Title: Effect of KIKIC peptide on mouse liver proteins captured by biotinylated RACK2 (COPB2)

RACK2 (COPB2) belongs to the COPI coat, which recognises C-terminal dilysine signals on proteins being retrieved to the endoplasmic reticulum. It also binds protein kinase C epsilon. KIKIC is a PKC epsilon-derived pentapeptide with a KxKxx motif that competes for this binding. Biotinylated RACK2 on avidin beads was incubated with mouse liver lysate with or without 10 µM KIKIC, and the captured proteins were compared.

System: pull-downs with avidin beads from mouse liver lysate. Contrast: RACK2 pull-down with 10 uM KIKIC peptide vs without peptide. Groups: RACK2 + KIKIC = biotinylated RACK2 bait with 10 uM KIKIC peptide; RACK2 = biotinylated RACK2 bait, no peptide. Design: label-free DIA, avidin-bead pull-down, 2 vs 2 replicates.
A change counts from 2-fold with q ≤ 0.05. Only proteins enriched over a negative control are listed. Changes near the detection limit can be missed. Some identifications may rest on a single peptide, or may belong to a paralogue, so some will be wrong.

Of 3018 proteins tested, 1 was higher and 82 lower in “RACK2 + KIKIC” than in “RACK2”.

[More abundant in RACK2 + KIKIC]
gene name,protein,fold change,replicates agreeing
H1-4,Histone H1.4,2.1x,2/2

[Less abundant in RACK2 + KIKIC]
gene,protein name,fold change,replicates agreeing
Psma5,Proteasome subunit alpha type-5,60x,2/2
Psmb7,Proteasome subunit beta type-7,53x,2/2
Psma4,Proteasome subunit alpha type-4,48x,2/2
Psma6,Proteasome subunit alpha type-6,48x,2/2
Psma3,Proteasome subunit alpha type-3,46x,2/2
Psmb6,Proteasome subunit beta type-6,46x,2/2
Psmb8,Proteasome subunit beta type-8,44x,2/2
Psma7,Proteasome subunit alpha type-7,43x,2/2
Ugt2b36,,41x,2/2
Psmb4,Proteasome subunit beta type-4,41x,2/2
Psmb3,Proteasome subunit beta type-3,40x,2/2
Psmb2,Proteasome subunit beta type-2,37x,2/2
Psma2,Proteasome subunit alpha type-2,36x,2/2
Psmb1,Proteasome subunit beta type-1,33x,2/2
Psma1,Proteasome subunit alpha type-1,31x,2/2
Psmb9,,31x,2/2
Psmb5,Proteasome subunit beta type-5,29x,2/2
Psmg1,Proteasome assembly chaperone 1,27x,2/2
Lrg1,,25x,2/2
Bcap31,B-cell receptor-associated protein 31,24x,2/2
Dhrs7,Dehydrogenase/reductase SDR family member 7,23x,2/2
Decr1,"2,4-dienoyl-CoA reductase [(3E)-enoyl-CoA-producing], mitochondrial",23x,2/2
Pgrmc2,Membrane-associated progesterone receptor component 2,15x,2/2
Fbp1,"Fructose-1,6-bisphosphatase 1",13x,2/2
Sacm1l,Phosphatidylinositol-3-phosphatase SAC1,11x,2/2
Pomp,Proteasome maturation protein,11x,2/2
Ugt3a1,UDP-glucuronosyltransferase 3A1,11x,2/2
Psmf1,Proteasome inhibitor PI31 subunit,9.2x,2/2
Psme1,Proteasome activator complex subunit 1,9.1x,2/2
Psmb10,Proteasome subunit beta type-10,8.8x,2/2
Fam162a,Protein FAM162A,8.2x,2/2
Prdx1,Peroxiredoxin-1,7.3x,2/2
Ppm1g,Protein phosphatase 1G,6.5x,2/2
Ddost,Dolichyl-diphosphooligosaccharide--protein glycosyltransferase 48 kDa subunit,5.9x,2/2
Ugt2b35,,5.9x,2/2
Grb7,Growth factor receptor-bound protein 7,5.3x,2/2
Mlec,Malectin,5.2x,2/2
Ugt3a2,UDP-glucuronosyltransferase 3A2,4.5x,2/2
Hsd3b6,3 beta-hydroxysteroid dehydrogenase/Delta 5-->4-isomerase type 6,4.4x,2/2
Matr3,Matrin-3,4.2x,2/2
Psmd1,26S proteasome non-ATPase regulatory subunit 1,4.2x,2/2
Psmd3,26S proteasome non-ATPase regulatory subunit 3,4.1x,2/2
Rpn1,Dolichyl-diphosphooligosaccharide--protein glycosyltransferase subunit 1,3.9x,2/2
Arl6ip1,ADP-ribosylation factor-like protein 6-interacting protein 1,3.7x,2/2
Psmc1,26S proteasome regulatory subunit 4,3.7x,2/2
Psmd2,26S proteasome non-ATPase regulatory subunit 2,3.7x,2/2
Psmd8,26S proteasome non-ATPase regulatory subunit 8,3.5x,2/2
Vma21,Vacuolar ATPase assembly integral membrane protein Vma21,3.5x,2/2
Psmc2,26S proteasome regulatory subunit 7,3.4x,2/2
Psmd13,26S proteasome non-ATPase regulatory subunit 13,3.4x,2/2
Hsd3b5,NADPH-dependent 3-keto-steroid reductase Hsd3b5,3.4x,2/2
Ugt2b1,,3.3x,2/2
Psmc5,26S proteasome regulatory subunit 8,3.3x,2/2
Hsd17b13,17-beta-hydroxysteroid dehydrogenase 13,3.3x,2/2
Tapbp,Tapasin,3.3x,2/2
Prdx2,Peroxiredoxin-2,3.3x,2/2
Stt3a,Dolichyl-diphosphooligosaccharide--protein glycosyltransferase subunit STT3A,3.3x,2/2
Gas2,Growth arrest-specific protein 2,3.3x,2/2
Psmd7,26S proteasome non-ATPase regulatory subunit 7,3.3x,2/2
Wbp2,WW domain-binding protein 2,3.3x,2/2
Acbd5,Acyl-CoA-binding domain-containing protein 5,3.2x,2/2
Psmd11,26S proteasome non-ATPase regulatory subunit 11,3.2x,2/2
Abhd6,Monoacylglycerol lipase ABHD6,3.2x,2/2
Hsd17b12,Very-long-chain 3-oxoacyl-CoA reductase,3.1x,2/2
Rpn2,Dolichyl-diphosphooligosaccharide--protein glycosyltransferase subunit 2,3x,2/2
Psme3,Proteasome activator complex subunit 3,3x,2/2
Ergic1,Endoplasmic reticulum-Golgi intermediate compartment protein 1,3x,2/2
Psmc4,26S proteasome regulatory subunit 6B,2.9x,2/2
Mpdu1,Mannose-P-dolichol utilization defect 1 protein,2.9x,2/2
Psmd4,26S proteasome non-ATPase regulatory subunit 4,2.8x,2/2
Ugt1a9,UDP-glucuronosyltransferase 1A9,2.6x,2/2
Abcd3,ATP-binding cassette sub-family D member 3,2.6x,2/2
Tmem205,Transmembrane protein 205,2.5x,2/2
Psmc6,26S proteasome regulatory subunit 10B,2.5x,2/2
Ugt2a3,UDP-glucuronosyltransferase 2A3,2.5x,2/2
Iyd,Iodotyrosine deiodinase 1,2.4x,2/2
Atad3,,2.3x,2/2
Tecr,Very-long-chain enoyl-CoA reductase,2.3x,2/2
Ugt2b34,,2.3x,2/2
Scyl1,N-terminal kinase-like protein,2.2x,2/2
Pm20d1,N-fatty-acyl-amino acid synthase/hydrolase PM20D1,2.1x,2/2
Psmd14,26S proteasome non-ATPase regulatory subunit 14,2x,2/2

Proteins lost when the peptide is present are largely the 20S proteasome core, including immunoproteasome subunits and the assembly chaperones Pomp and Psmg1. ER membrane proteins such as Bcap31, Sacm1l, Pgrmc2, Dhrs7 and UDP-glucuronosyltransferases are also lost. This fits competition by a dilysine-like peptide for cargo-binding sites on coatomer. Histone H1.4 rises with the peptide.